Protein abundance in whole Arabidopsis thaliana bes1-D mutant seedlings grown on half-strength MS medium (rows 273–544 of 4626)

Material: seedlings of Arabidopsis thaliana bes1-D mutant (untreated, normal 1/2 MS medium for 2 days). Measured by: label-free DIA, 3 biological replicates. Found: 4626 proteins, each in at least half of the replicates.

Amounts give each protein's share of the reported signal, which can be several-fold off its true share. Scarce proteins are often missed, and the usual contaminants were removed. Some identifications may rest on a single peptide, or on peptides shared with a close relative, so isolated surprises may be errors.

Rank,Gene,Accession,Name,Abundance (%)
273,GSTF2,P46422,Glutathione S-transferase F2,0.048
274,UBC28,Q94F47,Ubiquitin-conjugating enzyme E2 28,0.048
275,RRF,Q9M1X0,"Ribosome-recycling factor, chloroplastic",0.048
276,RPS19A,Q9SGA6,Small ribosomal subunit protein eS19z,0.047
277,CDSP32,Q9SGS4,"Thioredoxin-like protein CDSP32, chloroplastic",0.047
278,rps4,P56799,Small ribosomal subunit protein uS4c,0.047
279,MDH2,P57106,"Malate dehydrogenase 2, cytoplasmic",0.047
280,CYP18-3,P34790,Peptidyl-prolyl cis-trans isomerase CYP18-3,0.047
281,NADP-ME2,Q9LYG3,NADP-dependent malic enzyme 2,0.047
282,AT1G15140.1,AT1G15140.1,,0.046
283,RPL17A,Q93VI3,Large ribosomal subunit protein uL22z,0.046
284,TIG,Q8S9L5,"Trigger factor-like protein TIG, Chloroplastic",0.046
285,At1g30230,P48006,Elongation factor 1-delta 1,0.046
286,MPT3,Q9FMU6,"Mitochondrial phosphate carrier protein 3, mitochondrial",0.045
287,PETs,Q9SZD6,"Polyprotein of EF-Ts, chloroplastic",0.045
288,GLL22,Q1H583,GDSL esterase/lipase 22,0.045
289,GRF3,P42644,14-3-3-like protein GF14 psi,0.044
290,RPS3A,Q9SIP7,Small ribosomal subunit protein uS3z,0.044
291,RPS20A,P49200,Small ribosomal subunit protein uS10z/uS10x,0.044
292,ARP1,P17094,Large ribosomal subunit protein uL3z,0.044
293,CYP19-1,Q38900,Peptidyl-prolyl cis-trans isomerase CYP19-1,0.044
294,RPL11,Q9MAP3,Large ribosomal subunit protein uL11c,0.044
295,THI1,Q38814,"Thiamine thiazole synthase, chloroplastic",0.044
296,RPL5A,Q8LBI1,Large ribosomal subunit protein uL18z,0.043
297,CLPR3,Q8L770,"ATP-dependent Clp protease proteolytic subunit-related protein 3, chloroplastic",0.043
298,ALDH11A3,Q1WIQ6,NADP-dependent glyceraldehyde-3-phosphate dehydrogenase,0.043
299,VDAC1,Q9SRH5,Mitochondrial outer membrane protein porin 1,0.043
300,At1g78860,Q9ZVA5,EP1-like glycoprotein 4,0.043
301,THF1,Q9SKT0,"Protein THYLAKOID FORMATION 1, chloroplastic",0.043
302,At5g11420,Q9LYE7,BIIDXI-like protein At5g11420,0.042
303,RPL6A,Q9FZ76,Large ribosomal subunit protein eL6z,0.042
304,At1g03680,O48737,"Thioredoxin M1, chloroplastic",0.042
305,MSR4,P54150,"Peptide methionine sulfoxide reductase A4, chloroplastic",0.042
306,CAC2,O04983,"Biotin carboxylase, chloroplastic",0.041
307,LAP1,P30184,Leucine aminopeptidase 1,0.041
308,CRT1,O04151,Calreticulin-1,0.041
309,KAS1,P52410,"3-oxoacyl-[acyl-carrier-protein] synthase I, chloroplastic",0.041
310,RPL4A,Q9SF40,Large ribosomal subunit protein uL4z,0.04
311,RPL8A,P46286,Large ribosomal subunit protein uL2z,0.04
312,MDAR1,Q9LFA3,"Monodehydroascorbate reductase 1, peroxisomal",0.04
313,PIP2-4,Q9FF53,Probable aquaporin PIP2-4,0.04
314,LHCA1,Q01667,"Chlorophyll a-b binding protein 6, chloroplastic",0.039
315,At1g70730,Q9SGC1,"Probable phosphoglucomutase, cytoplasmic 2",0.039
316,At5g26280,AT5G26280,AT5g26280/T19G15_130,0.039
317,PBA1,Q8LD27,Proteasome subunit beta type-6,0.039
318,RPL13AA,Q9SFU1,Large ribosomal subunit protein uL13z,0.038
319,LTA2,Q9SQI8,"Dihydrolipoyllysine-residue acetyltransferase component 4 of pyruvate dehydrogenase complex, chloroplastic",0.038
320,RPS16A,Q9SK22,Small ribosomal subunit protein uS9z,0.038
321,CYP38,Q9SSA5,"Peptidyl-prolyl cis-trans isomerase CYP38, chloroplastic",0.038
322,ACO2,Q41931,1-aminocyclopropane-1-carboxylate oxidase 2,0.038
323,PURA,Q96529,"Adenylosuccinate synthetase, chloroplastic",0.038
324,At3g11780,AT3G11780,MD-2-related lipid recognition domain-containing protein / ML domain-containing protein,0.038
325,ANN1,Q9SYT0,Annexin D1,0.038
326,ALAAT1,F4I7I0,"Alanine aminotransferase 1, mitochondrial",0.038
327,MDAR2,Q93WJ8,Monodehydroascorbate reductase 2,0.037
328,RPL15A,O23515,Large ribosomal subunit protein eL15z,0.037
329,HEMB1,Q9SFH9,"Delta-aminolevulinic acid dehydratase 1, chloroplastic",0.037
330,MS2,Q9SRV5,5-methyltetrahydropteroyltriglutamate--homocysteine methyltransferase 2,0.037
331,RPL10B,Q08770,Large ribosomal subunit protein uL16y,0.037
332,PRXIIB,Q9XEX2,Peroxiredoxin-2B,0.037
333,ADH2,Q96533,Alcohol dehydrogenase class-3,0.037
334,At1g67280,Q8W593,"Probable lactoylglutathione lyase, chloroplastic",0.037
335,SIR,Q9LZ66,"Assimilatory sulfite reductase (ferredoxin), chloroplastic",0.036
336,PLAT1,O65660,PLAT domain-containing protein 1,0.036
337,RPS10,Q9LK61,Small ribosomal subunit protein uS10c,0.036
338,DHAD,Q9LIR4,"Dihydroxy-acid dehydratase, chloroplastic",0.036
339,LPD1,Q9M5K3,"Dihydrolipoyl dehydrogenase 1, mitochondrial",0.036
340,RPS6,Q8VY91,Small ribosomal subunit protein bS6c,0.036
341,TSN1,Q8VZG7,Ribonuclease TUDOR 1,0.036
342,rps5,P93014,Small ribosomal subunit protein uS5c,0.036
343,PSRP2,Q8VYM4,Small ribosomal subunit protein cS22,0.035
344,NDPK3,O49203,"Nucleoside diphosphate kinase III, chloroplastic/mitochondrial",0.035
345,rpl14,P56792,Large ribosomal subunit protein uL14c,0.035
346,IIL1,Q94AR8,"3-isopropylmalate dehydratase large subunit, chloroplastic",0.035
347,HCF244,O65502,"Protein HIGH CHLOROPHYLL FLUORESCENCE PHENOTYPE 244, chloroplastic",0.035
348,At1g78830,Q9ZVA2,EP1-like glycoprotein 2,0.034
349,CURT1B,Q8LCA1,"Protein CURVATURE THYLAKOID 1B, chloroplastic",0.034
350,At5g28840,Q93VR3,"GDP-mannose 3,5-epimerase",0.034
351,At1g09640,O04487,Probable elongation factor 1-gamma 1,0.034
352,RPS7C,Q8LD03,Small ribosomal subunit protein eS7x,0.034
353,NDPK2,O64903,"Nucleoside diphosphate kinase II, chloroplastic",0.034
354,rpl16,P56793,Large ribosomal subunit protein uL16c,0.034
355,RPS7A,Q9C514,Small ribosomal subunit protein eS7z,0.034
356,CYFBP,Q9MA79,"Fructose-1,6-bisphosphatase, cytosolic",0.033
357,GLN1-1,Q56WN1,Glutamine synthetase cytosolic isozyme 1-1,0.033
358,At1g33590,AT1G33590,Leucine-rich repeat (LRR) family protein,0.033
359,PGDH1,O49485,"D-3-phosphoglycerate dehydrogenase 1, chloroplastic",0.033
360,AT1G10630.1,AT1G10630.1,,0.033
361,RPL7AB,Q9LZH9,Large ribosomal subunit protein eL8y,0.033
362,APA1,O65390,Aspartic proteinase A1,0.033
363,At1g24360,P33207,"3-oxoacyl-[acyl-carrier-protein] reductase, chloroplastic",0.033
364,UGP2,Q9M9P3,UTP--glucose-1-phosphate uridylyltransferase 2,0.032
365,STIC2,O82230,"Nucleoid-associated protein At2g24020, chloroplastic",0.032
366,PGM1,O04499,"2,3-bisphosphoglycerate-independent phosphoglycerate mutase 1",0.032
367,CLPP4,Q94B60,"ATP-dependent Clp protease proteolytic subunit 4, chloroplastic",0.032
368,RPL27A,Q9SKX8,Large ribosomal subunit protein eL27z,0.032
369,POP2,Q94CE5,"Gamma-aminobutyrate transaminase POP2, mitochondrial",0.032
370,TOC75-3,Q9STE8,"Protein TOC75-3, chloroplastic",0.032
371,VHA-E1,Q39258,V-type proton ATPase subunit E1,0.031
372,IMDH1,Q9FMT1,"3-isopropylmalate dehydrogenase 1, chloroplastic",0.031
373,RACK1A,O24456,Small ribosomal subunit protein RACK1z,0.031
374,RH3,Q8L7S8,"DEAD-box ATP-dependent RNA helicase 3, chloroplastic",0.031
375,TRX3,Q42403,Thioredoxin H3,0.031
376,PED1,Q56WD9,"3-ketoacyl-CoA thiolase 2, peroxisomal",0.031
377,PER12,Q96520,Peroxidase 12,0.031
378,JAL35,O04309,Jacalin-related lectin 35,0.031
379,NIT2,P32962,Nitrilase 2,0.03
380,RACK1C,Q9LV28,Small ribosomal subunit protein RACK1x,0.03
381,THFS,Q9SPK5,Formate--tetrahydrofolate ligase,0.03
382,CP33,Q39061,"RNA-binding protein CP33, chloroplastic",0.03
383,CP31B,Q9FGS0,"RNA-binding protein CP31B, chloroplastic",0.03
384,RFNR1,Q9M0V6,"Ferredoxin--NADP reductase, root isozyme 1, chloroplastic",0.03
385,UGD3,Q9LF33,UDP-glucose 6-dehydrogenase 3,0.03
386,SBP2,Q93WN0,Selenium-binding protein 2,0.029
387,PAC1,O81148,Proteasome subunit alpha type-4-A,0.029
388,ISPG,F4K0E8,"4-hydroxy-3-methylbut-2-en-1-yl diphosphate synthase (ferredoxin), chloroplastic",0.029
389,HEME1,Q93ZB6,"Uroporphyrinogen decarboxylase 1, chloroplastic",0.029
390,At1g23190,O49299,"Probable phosphoglucomutase, cytoplasmic 1",0.029
391,LPD2,Q9M5K2,"Dihydrolipoyl dehydrogenase 2, mitochondrial",0.029
392,GRF10,P48347,14-3-3-like protein GF14 epsilon,0.029
393,CYP73A5,P92994,Trans-cinnamate 4-monooxygenase,0.029
394,RPS10A,Q9SW09,Small ribosomal subunit protein eS10z,0.029
395,AT3G53990.1,AT3G53990.1,,0.028
396,AT2G27030.1,AT2G27030.1,,0.028
397,HSP70-9,Q8GUM2,"Heat shock 70 kDa protein 9, mitochondrial",0.028
398,CAS,Q9FN48,"Calcium sensing receptor, chloroplastic",0.028
399,HSP90-7,Q9STX5,Endoplasmin homolog,0.028
400,EMB1467,Q9FGI6,"NADH dehydrogenase [ubiquinone] iron-sulfur protein 1, mitochondrial",0.028
401,ADG2,P55229,"Glucose-1-phosphate adenylyltransferase large subunit 1, chloroplastic",0.028
402,At3g20370,AT3G20370,TRAF-like family protein,0.028
403,UPP,Q9M336,"Uracil phosphoribosyltransferase, chloroplastic",0.028
404,At5g02240,Q94EG6,Uncharacterized protein At5g02240,0.028
405,MPPalpha1,Q9ZU25,"Probable mitochondrial-processing peptidase subunit alpha-1, mitochondrial",0.028
406,GSTF6,P42760,Glutathione S-transferase F6,0.028
407,CSY4,P20115,"Citrate synthase 4, mitochondrial",0.028
408,At3g13690,AT3G13690,AT3G13690 protein,0.027
409,PRF2,Q42418,Profilin-2,0.027
410,PPC2,Q5GM68,Phosphoenolpyruvate carboxylase 2,0.027
411,PER34,Q9SMU8,Peroxidase 34,0.027
412,PHS2,Q9SD76,"Alpha-glucan phosphorylase 2, cytosolic",0.027
413,DAP,Q93ZN9,"LL-diaminopimelate aminotransferase, chloroplastic",0.027
414,RPL18AB,P51418,Large ribosomal subunit protein eL20y,0.027
415,PAG1,O23715,Proteasome subunit alpha type-3,0.027
416,TS1,Q9S7B5,"Threonine synthase 1, chloroplastic",0.027
417,ADF3,Q9ZSK4,Actin-depolymerizing factor 3,0.026
418,rps2,P56797,Small ribosomal subunit protein uS2c,0.026
419,PGD1,Q9SH69,"6-phosphogluconate dehydrogenase, decarboxylating 1, chloroplastic",0.026
420,GDH2,Q38946,Glutamate dehydrogenase 2,0.026
421,CARB,Q42601,"Carbamoyl phosphate synthase arginine-specific large chain, chloroplastic",0.026
422,FER1,Q39101,"Ferritin-1, chloroplastic",0.026
423,SFGH,Q8LAS8,S-formylglutathione hydrolase,0.026
424,ALDH2B4,Q9SU63,"Aldehyde dehydrogenase family 2 member B4, mitochondrial",0.026
425,MPPbeta,Q42290,"Probable mitochondrial-processing peptidase subunit beta, mitochondrial",0.026
426,RPT2B,Q9SL67,26S proteasome regulatory subunit 4 homolog B,0.026
427,CYSC1,Q9S757,"Bifunctional L-3-cyanoalanine synthase/cysteine synthase C1, mitochondrial",0.026
428,BCA4,Q94CE4,Beta carbonic anhydrase 4,0.026
429,At1g09310,AT1G09310,T31J12.3 protein,0.025
430,At5g19440,AT5G19440,NAD-dependent epimerase/dehydratase domain-containing protein,0.025
431,HSP70-14,Q9S7C0,Heat shock 70 kDa protein 14,0.025
432,FTSH8,Q8W585,"ATP-dependent zinc metalloprotease FTSH 8, chloroplastic",0.025
433,ASP1,P46643,"Aspartate aminotransferase, mitochondrial",0.025
434,OPR1,Q8LAH7,12-oxophytodienoate reductase 1,0.025
435,AOC2,Q9LS02,"Allene oxide cyclase 2, chloroplastic",0.025
436,CNX1,P29402,Calnexin homolog 1,0.025
437,LHCB1.3,P04778,"Chlorophyll a-b binding protein 1, chloroplastic",0.025
438,DHAR3,Q8LE52,"Glutathione S-transferase DHAR3, chloroplastic",0.025
439,RPL6,O23049,Large ribosomal subunit protein uL6c,0.025
440,OMT1,Q9FK25,Flavone 3'-O-methyltransferase 1,0.025
441,At3g12390,Q9LHG9,Nascent polypeptide-associated complex subunit alpha-like protein 1,0.025
442,PAP3,O82291,"Probable plastid-lipid-associated protein 3, chloroplastic",0.025
443,At1g73230,Q9CAT7,Nascent polypeptide-associated complex subunit beta,0.024
444,At3g52990,AT3G52990,Pyruvate kinase,0.024
445,AED3,O04496,Aspartyl protease AED3,0.024
446,RPS24A,Q9SS17,Small ribosomal subunit protein eS24z,0.024
447,SUR1,Q9SIV0,S-alkyl-thiohydroximate lyase SUR1,0.024
448,AT2G37620.1,AT2G37620.1,,0.024
449,TUBB5,P29513,Tubulin beta-5 chain,0.024
450,At4g24830,Q9SZX3,"Argininosuccinate synthase, chloroplastic",0.024
451,CYP74A,Q96242,"Allene oxide synthase, chloroplastic",0.024
452,At1g07790,Q9LQQ4,Histone H2B.1,0.024
453,TGG3,Q3E8E5,Putative myrosinase 3,0.024
454,ACO3,Q9SIB9,"Aconitate hydratase 3, mitochondrial",0.024
455,SAM2,P17562,S-adenosylmethionine synthase 2,0.023
456,XYL1,Q9S7Y7,Alpha-xylosidase 1,0.023
457,AT1G17100.1,AT1G17100.1,,0.023
458,DPE2,Q8RXD9,4-alpha-glucanotransferase DPE2,0.023
459,ALS,P17597,"Acetolactate synthase, chloroplastic",0.023
460,PRXQ,Q9LU86,"Peroxiredoxin Q, chloroplastic",0.023
461,PLDALPHA1,Q38882,Phospholipase D alpha 1,0.023
462,DTC,Q9C5M0,Mitochondrial dicarboxylate/tricarboxylate transporter DTC,0.023
463,GLN1-3,Q9LVI8,Glutamine synthetase cytosolic isozyme 1-3,0.023
464,RPL4D,P49691,Large ribosomal subunit protein uL4y,0.023
465,TIC110,Q8LPR9,"Protein TIC110, chloroplastic",0.023
466,CLPR4,Q8LB10,"ATP-dependent Clp protease proteolytic subunit-related protein 4, chloroplastic",0.023
467,RPL24B,P38666,Large ribosomal subunit protein eL24y,0.023
468,MPA1,Q8H0S9,Puromycin-sensitive aminopeptidase,0.023
469,RHM3,Q9LH76,"Trifunctional UDP-glucose 4,6-dehydratase/UDP-4-keto-6-deoxy-D-glucose 3,5-epimerase/UDP-4-keto-L-rhamnose-reductase RHM3",0.023
470,ASP2,P46645,"Aspartate aminotransferase, cytoplasmic isozyme 1",0.023
471,RPL15,P25873,Large ribosomal subunit protein uL15c,0.022
472,FBA3,Q9ZU52,"Fructose-bisphosphate aldolase 3, chloroplastic",0.022
473,AT5G08050.1,AT5G08050.1,,0.022
474,RH37,Q84W89,DEAD-box ATP-dependent RNA helicase 37,0.022
475,GSTL3,Q9LZ06,Glutathione S-transferase L3,0.022
476,At4g02530,O22773,"Thylakoid lumenal 16.5 kDa protein, chloroplastic",0.022
477,GRF6,P48349,14-3-3-like protein G-BOX factor 14 lambda,0.022
478,At4g22670,Q93YR3,FAM10 family protein At4g22670,0.022
479,RPL27AB,Q9LR33,Large ribosomal subunit protein uL15y,0.022
480,DXR,Q9XFS9,"1-deoxy-D-xylulose 5-phosphate reductoisomerase, chloroplastic",0.022
481,HDT2,Q56WH4,Histone deacetylase HDT2,0.022
482,At5g52970,Q9LVV5,"Thylakoid lumenal 15.0 kDa protein 2, chloroplastic",0.022
483,PSAT1,Q96255,"Phosphoserine aminotransferase 1, chloroplastic",0.021
484,FAB2,O22832,"Stearoyl-[acyl-carrier-protein] 9-desaturase 7, chloroplastic",0.021
485,PRXIIF,Q9M7T0,"Peroxiredoxin-2F, mitochondrial",0.021
486,CHC1,Q0WNJ6,Clathrin heavy chain 1,0.021
487,CHLD,Q9SJE1,"Magnesium-chelatase subunit ChlD, chloroplastic",0.021
488,TRXM2,Q9SEU8,"Thioredoxin M2, chloroplastic",0.021
489,NTR2,Q39242,Thioredoxin reductase 2,0.021
490,SSU1,Q9ZW85,3-isopropylmalate dehydratase small subunit 1,0.021
491,At4g23670,AT4G23670,Bet v I/Major latex protein domain-containing protein,0.021
492,PDIL2-1,O22263,Protein disulfide-isomerase like 2-1,0.021
493,RPS6A,O48549,Small ribosomal subunit protein eS6z,0.021
494,RPS12C,Q9SKZ3,Small ribosomal subunit protein eS12y,0.021
495,CLPT2,Q8GW78,"ATP-dependent Clp protease ATP-binding subunit CLPT2, chloroplastic",0.021
496,PIP2-2,P43287,Aquaporin PIP2-2,0.021
497,KTI5,Q9LMU2,Kunitz trypsin inhibitor 5,0.021
498,CBSX3,Q9LEV3,"CBS domain-containing protein CBSX3, mitochondrial",0.02
499,PBD1,O23714,Proteasome subunit beta type-2-A,0.02
500,NMT2,Q944H0,Phosphoethanolamine N-methyltransferase 2,0.02
501,GLYR1,Q9LSV0,Glyoxylate/succinic semialdehyde reductase 1,0.02
502,PBF1,P42742,Proteasome subunit beta type-1,0.02
503,CARA,Q9LVW7,"Carbamoyl phosphate synthase small chain, chloroplastic",0.02
504,MET1,Q94BS2,"Protein MET1, chloroplastic",0.02
505,LTPG6,F4I082,Non-specific lipid transfer protein GPI-anchored 6,0.02
506,NAP1;2,Q9ZUP3,Nucleosome assembly protein 1;2,0.02
507,AT1G03220.1,AT1G03220.1,,0.02
508,At3g20820,AT3G20820,Leucine-rich repeat-containing N-terminal plant-type domain-containing protein,0.02
509,CAD9,P42734,Probable cinnamyl alcohol dehydrogenase 9,0.02
510,TIF3F1,O04202,Eukaryotic translation initiation factor 3 subunit F,0.02
511,RPL21,P51412,Large ribosomal subunit protein bL21c,0.02
512,PHB3,O04331,"Prohibitin-3, mitochondrial",0.02
513,DJ1A,Q9FPF0,Protein DJ-1 homolog A,0.02
514,At4g16260,Q8VZJ2,"Probable glucan endo-1,3-beta-glucosidase At4g16260",0.02
515,PKP1,Q9LIK0,"Plastidial pyruvate kinase 1, chloroplastic",0.02
516,CSP41A,Q9LYA9,"Chloroplast stem-loop binding protein of 41 kDa a, chloroplastic",0.02
517,AHA1,P20649,"ATPase 1, plasma membrane-type",0.02
518,GSDA,Q94BU8,Guanosine deaminase,0.02
519,UBA1,P93028,Ubiquitin-activating enzyme E1 1,0.02
520,At5g11010,Q8VYP6,Polynucleotide 5'-hydroxyl-kinase NOL9,0.019
521,At2g19940,Q93Z70,"Probable N-acetyl-gamma-glutamyl-phosphate reductase, chloroplastic",0.019
522,NIT1,P32961,Nitrilase 1,0.019
523,FTSH5,Q9FH02,"ATP-dependent zinc metalloprotease FTSH 5, chloroplastic",0.019
524,WIN1,Q9M8M7,"Acetylornithine aminotransferase, chloroplastic/mitochondrial",0.019
525,YchF1,Q9SA73,Obg-like ATPase 1,0.019
526,NTF2A,Q9FZK4,Nuclear transport factor 2A,0.019
527,GSH1,P46309,"Glutamate--cysteine ligase, chloroplastic",0.019
528,ACLB-2,Q9FGX1,ATP-citrate synthase beta chain protein 2,0.019
529,FUM1,P93033,"Fumarate hydratase 1, mitochondrial",0.019
530,FKBP16-3,O22870,"Peptidyl-prolyl cis-trans isomerase FKBP16-3, chloroplastic",0.019
531,FLA13,Q9FFH6,Fasciclin-like arabinogalactan protein 13,0.019
532,RPL14B,Q9T043,Large ribosomal subunit protein eL14y,0.019
533,OEP163,O48528,"Outer envelope pore protein 16-3, chloroplastic/mitochondrial",0.019
534,RD21B,Q9FMH8,Probable cysteine protease RD21B,0.019
535,MLP329,Q9ZVF2,MLP-like protein 329,0.019
536,AT1G55570.1,AT1G55570.1,,0.019
537,AHA2,P19456,"ATPase 2, plasma membrane-type",0.019
538,NLP3,Q8RUF8,"Omega-amidase, chloroplastic",0.019
539,SBT1.7,O65351,Subtilisin-like protease SBT1.7,0.019
540,FSD1,P21276,"Superoxide dismutase [Fe] 1, chloroplastic",0.019
541,CCT6A,Q9M888,T-complex protein 1 subunit zeta 1,0.019
542,NTF2B,Q9C7F5,Nuclear transport factor 2B,0.019
543,APX3,Q42564,L-ascorbate peroxidase 3,0.018
544,PHYLLO,Q15KI9,"Protein PHYLLO, chloroplastic",0.018